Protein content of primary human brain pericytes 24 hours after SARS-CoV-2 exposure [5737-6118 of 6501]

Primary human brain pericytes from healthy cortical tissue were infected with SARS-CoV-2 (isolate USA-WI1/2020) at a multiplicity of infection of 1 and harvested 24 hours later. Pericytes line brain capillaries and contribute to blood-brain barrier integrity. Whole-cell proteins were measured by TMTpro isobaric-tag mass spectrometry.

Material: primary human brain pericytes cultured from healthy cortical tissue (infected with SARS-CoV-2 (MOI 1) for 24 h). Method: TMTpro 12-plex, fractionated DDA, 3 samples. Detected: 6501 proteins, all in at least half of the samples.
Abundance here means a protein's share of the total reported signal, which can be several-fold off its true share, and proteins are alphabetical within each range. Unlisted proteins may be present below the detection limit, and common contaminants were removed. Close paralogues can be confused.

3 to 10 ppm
Lactosylceramide 4-alpha-galactosyltransferase (A4GALT); Mitochondrial potassium channel ATP-binding subunit (ABCB8); ATP-binding cassette sub-family C member 8 (ABCC8); Adenylate cyclase type 3 (ADCY3); Adenylate cyclase type 5 (ADCY5); ATPase family gene 2 protein homolog B (AFG2B); 1-acyl-sn-glycerol-3-phosphate acyltransferase delta (AGPAT4); A-kinase anchor protein 7 isoform gamma (AKAP7); GDP-Man:Man(3)GlcNAc(2)-PP-Dol alpha-1,2-mannosyltransferase (ALG11); N-acetylglucosamine-6-phosphate deacetylase (AMDHD2); Angiomotin-like protein 1 (AMOTL1); DNA dC->dU-editing enzyme APOBEC-3F (APOBEC3F); DNA dC->dU-editing enzyme APOBEC-3G (APOBEC3G); Beta-arrestin-1 (ARRB1); Protein ARV1 (ARV1); Probable phospholipid-transporting ATPase IIA (ATP9A); Bcl-2 homologous antagonist/killer (BAK1).
Phospholipid transfer protein C2CD2L (C2CD2L); Uncharacterized protein C6orf47 (C6orf47); Caspase recruitment domain-containing protein 6 (CARD6); Cyclin-A2 (CCNA2); Cyclin-H (CCNH); Chromodomain Y-like protein (CDYL); Centromere protein V (CENPV); Cyclic GMP-AMP synthase (CGAS); Carbohydrate sulfotransferase 12 (CHST12); Creatine kinase M-type (CKM); Dual specificity protein kinase CLK3 (CLK3); Battenin (CLN3); CCR4-NOT transcription complex subunit 6 (CNOT6); Carboxypeptidase A4 (CPA4); Protein cereblon (CRBN); Cytokine receptor-like factor 3 (CRLF3); Chondroitin sulfate proteoglycan 4 (CSPG4).
Cytohesin-2 (CYTH2); DENN domain-containing protein 1A (DENND1A); Dynein axonemal heavy chain 5 (DNAH5); DnaJ homolog subfamily C member 30, mitochondrial (DNAJC30); Dedicator of cytokinesis protein 6 (DOCK6); Polycomb protein EED (EED); EH domain-containing protein 3 (EHD3); Eukaryotic translation initiation factor 1 (EIF1); Eukaryotic translation initiation factor 1A, Y-chromosomal (EIF1AY); Nucleoside diphosphate phosphatase ENTPD5 (ENTPD5); Ectopic P granules protein 5 homolog (EPG5); Ephrin type-B receptor 6 (EPHB6); Protein FAM8A1 (FAM8A1); RNA-binding protein FXR2 (FXR2); Guanidinoacetate N-methyltransferase (GAMT); Gem-associated protein 4 (GEMIN4); Gem-associated protein 8 (GEMIN8).
Golgi to ER traffic protein 4 homolog (GET4); Guanine nucleotide-binding protein subunit alpha-14 (GNA14); Guanine nucleotide-binding protein subunit alpha-15 (GNA15); Glycerol-3-phosphate acyltransferase 1, mitochondrial (GPAM); Glycerol-3-phosphate acyltransferase 4 (GPAT4); GRAM domain-containing protein 2B (GRAMD2B); Beta-adrenergic receptor kinase 1 (GRK2); Genetic suppressor element 1 (GSE1); Histone H2B type 1-A (H2BC1); Biotin--protein ligase (HLCS); BLOC-2 complex member HPS5 (HPS5); 17-beta-hydroxysteroid dehydrogenase type 2 (HSD17B2); Intercellular adhesion molecule 2 (ICAM2); Insulin-like growth factor-binding protein 6 (IGFBP6); Zinc finger protein Helios (IKZF2); Interleukin-17 receptor A (IL17RA); L-amino-acid oxidase (IL4I1).
IQ motif and SEC7 domain-containing protein 2 (IQSEC2); Interferon-stimulated gene 20 kDa protein (ISG20); Katanin p60 ATPase-containing subunit A1 (KATNA1); BTB/POZ domain-containing protein KCTD9 (KCTD9); Kinesin-like protein KIF21A (KIF21A); Krueppel-like factor 13 (KLF13); Kelch-like protein 42 (KLHL42); Lysine-rich nucleolar protein 1 (KNOP1); Krev interaction trapped protein 1 (KRIT1); Laminin subunit alpha-1 (LAMA1); LIM domain kinase 1 (LIMK1); Phosphatidate phosphatase LPIN2 (LPIN2); Latent-transforming growth factor beta-binding protein 1 (LTBP1); E3 ubiquitin-protein transferase MAEA (MAEA); Microtubule-associated protein 9 (MAP9); Colorectal mutant cancer protein (MCC); Mediator of RNA polymerase II transcription subunit 23 (MED23).
Homeobox protein Meis2 (MEIS2); Protein-L-histidine N-pros-methyltransferase (METTL9); MIT domain-containing protein 1 (MITD1); Myocardin-related transcription factor A (MRTFA); Mitochondrial fission process protein 1 (MTFP1); Peptide chain release factor 1-like, mitochondrial (MTRF1L); Myosin-1 (MYH1); Myosin-7B (MYH7B); N-acylethanolamine-hydrolyzing acid amidase (NAAA); N-acetylated-alpha-linked acidic dipeptidase 2 (NAALAD2); Nuclear receptor coactivator 3 (NCOA3); Nuclear distribution protein nudE-like 1 (NDEL1); Nuclear factor of activated T-cells 5 (NFAT5); Ninein (NIN); COUP transcription factor 2 (NR2F2); Kinetochore-associated protein NSL1 homolog (NSL1); 28S rRNA (cytosine-C(5))-methyltransferase (NSUN5).
ADP-ribose glycohydrolase OARD1 (OARD1); Obscurin-like protein 1 (OBSL1); Platelet-activating factor acetylhydrolase 2, cytoplasmic (PAFAH2); Poly(ADP-ribose) glycohydrolase (PARG); Protein piccolo (PCLO); [Pyruvate dehydrogenase (acetyl-transferring)] kinase isozyme 1, mitochondrial (PDK1); Period circadian protein homolog 1 (PER1); Histone lysine demethylase PHF8 (PHF8); 5-phosphohydroxy-L-lysine phospho-lyase (PHYKPL); Progesterone-induced-blocking factor 1 (PIBF1); Phosphatidylinositol N-acetylglucosaminyltransferase subunit Q (PIGQ); Plakophilin-4 (PKP4); DNA-directed RNA polymerase II subunit RPB4 (POLR2D); Ribonuclease P protein subunit p29 (POP4); POTE ankyrin domain family member I (POTEI); Peroxisome proliferator-activated receptor gamma (PPARG); Serine/threonine-protein phosphatase 4 regulatory subunit 3B (PPP4R3B).
Peptidyl-tRNA hydrolase (PTRH1); tRNA pseudouridine(38/39) synthase (PUS3); Peroxisomal membrane protein 4 (PXMP4); Pygopus homolog 2 (PYGO2); Glutaminyl-peptide cyclotransferase-like protein (QPCTL); R3H domain-containing protein 1 (R3HDM1); Ras-related protein Rab-6C (RAB6C); Ras-specific guanine nucleotide-releasing factor RalGPS2 (RALGPS2); Ran-binding protein 10 (RANBP10); Rap guanine nucleotide exchange factor 2 (RAPGEF2); Ras GTPase-activating protein 1 (RASA1); Rabenosyn-5 (RBSN); RCC1-like G exchanging factor-like protein (RCC1L); Receptor expression-enhancing protein 4 (REEP4); Man(5)GlcNAc(2)-PP-dolichol translocation protein RFT1 (RFT1); MHC class II regulatory factor RFX1 (RFX1); Regulator of G-protein signaling 20 (RGS20).
RNA polymerase II-associated protein 1 (RPAP1); S-adenosylmethionine-dependent nucleotide dehydratase RSAD2 (RSAD2); Receptor-transporting protein 4 (RTP4); RWD domain-containing protein 2B (RWDD2B); RING1 and YY1-binding protein (RYBP); Secretogranin-2 (SCG2); Protein adenylyltransferase SelO, mitochondrial (SELENOO); Secretion-regulating guanine nucleotide exchange factor (SERGEF); Sideroflexin-5 (SFXN5); SH2B adapter protein 1 (SH2B1); Sedoheptulokinase (SHPK); NAD-dependent protein deacylase sirtuin-5, mitochondrial (SIRT5); Solute carrier family 25 member 36 (SLC25A36); SWI/SNF-related matrix-associated actin-dependent regulator of chromatin subfamily D member 1 (SMARCD1); SNARE-associated protein Snapin (SNAPIN); Smad nuclear-interacting protein 1 (SNIP1); Sorting nexin-16 (SNX16).
Sushi repeat-containing protein SRPX2 (SRPX2); STING ER exit protein (STEEP1); Serine/threonine-protein kinase 17B (STK17B); Serine/threonine-protein kinase 32C (STK32C); STAGA complex 65 subunit gamma (SUPT7L); Protein SYS1 homolog (SYS1); Transcription initiation factor TFIID subunit 12 (TAF12); Transcription initiation factor TFIID subunit 4 (TAF4); Protein TANC2 (TANC2); Transcription elongation factor, mitochondrial (TEFM); THAP domain-containing protein 11 (THAP11); Thrombomodulin (THBD); Thrombospondin-2 (THBS2); Transducin-like enhancer protein 3 (TLE3); Transmembrane protein 115 (TMEM115); Transmembrane protein 177 (TMEM177); Transmembrane protein 65 (TMEM65).
Thymosin beta-4 (TMSB4X); Tumor necrosis factor alpha-induced protein 3 (TNFAIP3); Tumor necrosis factor receptor superfamily member 10B (TNFRSF10B); DNA topoisomerase 3-alpha (TOP3A); Torsin-3A (TOR3A); TNF receptor-associated factor 1 (TRAF1); Tripartite motif-containing protein 59 (TRIM59); tRNA-splicing endonuclease subunit Sen54 (TSEN54); Gamma-tubulin complex component 6 (TUBGCP6); Speckle targeted PIP5K1A-regulated poly(A) polymerase (TUT1); E3 ubiquitin-protein ligase UBR3 (UBR3); Ubiquitin domain-containing protein 2 (UBTD2); UBX domain-containing protein 2B (UBXN2B); Unhealthy ribosome biogenesis protein 2 homolog (URB2); Ubiquitin carboxyl-terminal hydrolase 28 (USP28); Ubiquitin carboxyl-terminal hydrolase 35 (USP35); Vesicle-associated membrane protein 2 (VAMP2).
WW domain-binding protein 4 (WBP4); WD and tetratricopeptide repeats protein 1 (WDTC1); XIAP-associated factor 1 (XAF1); Xylosyltransferase 1 (XYLT1); Splicing factor YJU2 (YJU2); Zinc finger protein 185 (ZNF185); Zinc finger protein 292 (ZNF292); Zinc finger protein 512B (ZNF512B); Zinc finger protein 668 (ZNF668); Zinc finger protein 687 (ZNF687).

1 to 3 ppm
Prostatic acid phosphatase (ACP3); Actin, alpha cardiac muscle 1 (ACTC1); Adenylate cyclase type 7 (ADCY7); Adenylosuccinate synthetase isozyme 1 (ADSS1); AFG1-like ATPase (AFG1L); Transcription factor Gibbin (AHDC1); A-kinase anchor protein 10, mitochondrial (AKAP10); RAC-gamma serine/threonine-protein kinase (AKT3); Anaphase-promoting complex subunit 16 (ANAPC16); Protein angel homolog 1 (ANGEL1); Angiopoietin-related protein 4 (ANGPTL4); Ankyrin repeat domain-containing protein 35 (ANKRD35); AP-1 complex subunit sigma-2 (AP1S2); Ankyrin repeat and SOCS box protein 6 (ASB6); Autophagy-related protein 13 (ATG13).
Polyamine-transporting ATPase 13A3 (ATP13A3); Sodium/potassium-transporting ATPase subunit alpha-4 (ATP1A4); BBSome complex member BBS2 (BBS2); Protein PTHB1 (BBS9); Branched-chain-amino-acid aminotransferase, cytosolic (BCAT1); UPF0489 protein C5orf22 (C5orf22); Carbonic anhydrase 4 (CA4); Calcineurin-binding protein cabin-1 (CABIN1); E3 ubiquitin-protein ligase CBL-B (CBLB); Putative coiled-coil domain-containing protein 144C (CCDC144CP); Cyclin-dependent kinase 17 (CDK17); Mitochondrial tRNA methylthiotransferase CDK5RAP1 (CDK5RAP1); Centrin-3 (CETN3); Chromodomain-helicase-DNA-binding protein 1-like (CHD1L); Chondroitin sulfate synthase 3 (CHSY3).
H(+)/Cl(-) exchange transporter 6 (CLCN6); Citramalyl-CoA lyase, mitochondrial (CLYBL); Metal transporter CNNM3 (CNNM3); Metal transporter CNNM4 (CNNM4); Procollagen galactosyltransferase 2 (COLGALT2); COMM domain-containing protein 1 (COMMD1); 2-methoxy-6-polyprenyl-1,4-benzoquinol methylase, mitochondrial (COQ5); Atypical kinase COQ8A, mitochondrial (COQ8A); CREB-regulated transcription coactivator 1 (CRTC1); Alpha-catulin (CTNNAL1); D-glutamate cyclase, mitochondrial (DGLUCY); Protein kintoun (DNAAF2); Dedicator of cytokinesis protein 4 (DOCK4); Dipeptidyl peptidase 8 (DPP8); Dystrobrevin beta (DTNB).
EEF1A lysine methyltransferase 2 (EEF1AKMT2); EEF1A lysine methyltransferase 4 (EEF1AKMT4); RNA polymerase II elongation factor ELL2 (ELL2); Ectonucleoside triphosphate diphosphohydrolase 4 (ENTPD4); Glutamate-rich protein 1 (ERICH1); Protein FAM185A (FAM185A); Protein FAM98C (FAM98C); F-box/LRR-repeat protein 20 (FBXL20); F-box only protein 2 (FBXO2); Protein farnesyltransferase subunit beta (FNTB); Fos-related antigen 1 (FOSL1); Folylpolyglutamate synthase, mitochondrial (FPGS); Polypeptide N-acetylgalactosaminyltransferase 4 (GALNT4); Lysophospholipase D GDPD1 (GDPD1); Glycosyltransferase 8 domain-containing protein 2 (GLT8D2).
Very-long-chain (3R)-3-hydroxyacyl-CoA dehydratase 4 (HACD4); Histone deacetylase 4 (HDAC4); Probable E3 ubiquitin-protein ligase HERC1 (HERC1); Protein HEXIM2 (HEXIM2); HIG1 domain family member 1A, mitochondrial (HIGD1A); HLA class I histocompatibility antigen, alpha chain G (HLA-G); Intraflagellar transport protein 70A (IFT70A); Inner centromere protein (INCENP); Inositol polyphosphate-4-phosphatase type I A (INPP4A); Inositol polyphosphate 4-phosphatase type II (INPP4B); Junction-mediating and -regulatory protein (JMY); Histone acetyltransferase KAT7 (KAT7); Lysine-specific demethylase 5A (KDM5A); Kelch domain-containing protein 8B (KLHDC8B); Histone-lysine N-methyltransferase 2A (KMT2A).
Neural cell adhesion molecule L1 (L1CAM); LIX1-like protein (LIX1L); Lysyl oxidase homolog 1 (LOXL1); Leucine-rich repeat and calponin homology domain-containing protein 4 (LRCH4); Low-density lipoprotein receptor-related protein 8 (LRP8); Dual specificity mitogen-activated protein kinase kinase 7 (MAP2K7); Multiple epidermal growth factor-like domains protein 8 (MEGF8); 12S rRNA N(4)-cytidine methyltransferase METTL15 (METTL15); RNA N(6)-adenosine-methyltransferase METTL16 (METTL16); MAX gene-associated protein (MGA); Mitoguardin 1 (MIGA1); Mannose-P-dolichol utilization defect 1 protein (MPDU1); Methionyl-tRNA formyltransferase, mitochondrial (MTFMT); Mitochondrial ubiquitin ligase activator of NFKB 1 (MUL1); Multivesicular body subunit 12A (MVB12A).
NGFI-A-binding protein 2 (NAB2); Nuclear prelamin A recognition factor (NARF); Neogenin (NEO1); Serine/threonine-protein kinase NLK (NLK); Nucleoside diphosphate kinase 6 (NME6); Nephrocystin-3 (NPHP3); NTF2-related export protein 1 (NXT1); Esterase OVCA2 (OVCA2); PPP2R1A-PPP2R2A-interacting phosphatase regulator 1 (PABIR1); Phosphofurin acidic cluster sorting protein 2 (PACS2); Beta-parvin (PARVB); Protocadherin gamma-A11 (PCDHGA11); Protocadherin gamma-B4 (PCDHGB4); PDZ domain-containing protein 8 (PDZD8); 6-phosphofructo-2-kinase/fructose-2,6-bisphosphatase 2 (PFKFB2).
Post-GPI attachment to proteins factor 6 (PGAP6); PHD finger protein 1 (PHF1); Plakophilin-1 (PKP1); 1-phosphatidylinositol 4,5-bisphosphate phosphodiesterase delta-4 (PLCD4); Pleckstrin homology domain-containing family A member 3 (PLEKHA3); Phosphomannomutase 1 (PMM1); PMS1 protein homolog 1 (PMS1); Paraneoplastic antigen Ma1 (PNMA1); Patatin-like phospholipase domain-containing protein 4 (PNPLA4); Protein O-linked-mannose beta-1,2-N-acetylglucosaminyltransferase 1 (POMGNT1); POTE ankyrin domain family member J (POTEJ); Protein phosphatase 1 regulatory subunit 37 (PPP1R37); Serine/threonine-protein phosphatase 2B catalytic subunit gamma isoform (PPP3CC); 5'-AMP-activated protein kinase subunit beta-2 (PRKAB2); 5'-AMP-activated protein kinase subunit gamma-2 (PRKAG2).
Pyrin and HIN domain-containing protein 1 (PYHIN1); R3H and coiled-coil domain-containing protein 1 (R3HCC1); Cell cycle checkpoint control protein RAD9A (RAD9A); Ral GTPase-activating protein subunit alpha-1 (RALGAPA1); Riboflavin kinase (RFK); RAB7A-interacting MON1-CCZ1 complex subunit 1 (RIMOC1); Mitochondrial mRNA pseudouridine synthase RPUSD3 (RPUSD3); Ras-related GTP-binding protein B (RRAGB); RING finger and SPRY domain-containing protein 1 (RSPRY1); Sphingomyelin synthase-related protein 1 (SAMD8); Thioredoxin reductase-like selenoprotein T (SELENOT); Sentrin-specific protease 1 (SENP1); Sentrin-specific protease 3 (SENP3); Septin-6 (SEPTIN6); Plasminogen activator inhibitor 2 (SERPINB2).
SH3 domain-containing protein 19 (SH3D19); Excitatory amino acid transporter 1 (SLC1A3); Solute carrier family 25 member 32 (SLC25A32); Mitochondrial glutathione transporter SLC25A40 (SLC25A40); Zinc transporter 6 (SLC30A6); Adenosine 3'-phospho 5'-phosphosulfate transporter 2 (SLC35B3); Sodium-coupled neutral amino acid symporter 2 (SLC38A2); Neutral amino acid transporter 9 (SLC38A9); Histone-lysine N-methyltransferase SMYD3 (SMYD3); Sperm-associated antigen 5 (SPAG5); Sterol regulatory element-binding protein 1 (SREBF1); Signal transducer and activator of transcription 5A (STAT5A); Sin3 histone deacetylase corepressor complex component SDS3 (SUDS3); Succinyl-CoA:glutarate CoA-transferase (SUGCT); Synaptojanin-1 (SYNJ1).
Transcription initiation factor TFIID subunit 1-like (TAF1L); TAF6-like RNA polymerase II p300/CBP-associated factor-associated factor 65 kDa subunit 6L (TAF6L); Protein THEMIS2 (THEMIS2); Thymidine kinase 2, mitochondrial (TK2); Transmembrane protein 135 (TMEM135); BOS complex subunit TMEM147 (TMEM147); Transmembrane protein with metallophosphoesterase domain (TMPPE); Protein Tob2 (TOB2); Tonsoku-like protein (TONSL); DNA topoisomerase 3-beta-1 (TOP3B); Tumor protein p53-inducible protein 11 (TP53I11); EKC/KEOPS complex subunit TPRKB (TPRKB); TNF receptor-associated factor 6 (TRAF6); Trafficking protein particle complex subunit 2B (TRAPPC2B); tRNA dimethylallyltransferase (TRIT1).
Testis-specific Y-encoded-like protein 2 (TSPYL2); Tetratricopeptide repeat protein 39B (TTC39B); Tubby-related protein 3 (TULP3); Ubiquitin-associated domain-containing protein 1 (UBAC1); Ubiquitin-protein ligase E3B (UBE3B); Vascular endothelial zinc finger 1 (VEZF1); Vacuolar protein sorting-associated protein 37B (VPS37B); Actin-binding protein WASF1 (WASF1); WAS protein family homolog 6 (WASH6P); Xylulose kinase (XYLB); Protein YIPF6 (YIPF6); Zinc finger and BTB domain-containing protein 38 (ZBTB38); Palmitoyltransferase ZDHHC17 (ZDHHC17); AN1-type zinc finger protein 3 (ZFAND3); Zinc finger MYM-type protein 2 (ZMYM2).
Zinc finger protein 280C (ZNF280C); Zinc finger protein 48 (ZNF48); Zinc finger protein 567 (ZNF567); Zinc finger protein 629 (ZNF629); Zinc finger ZZ-type and EF-hand domain-containing protein 1 (ZZEF1).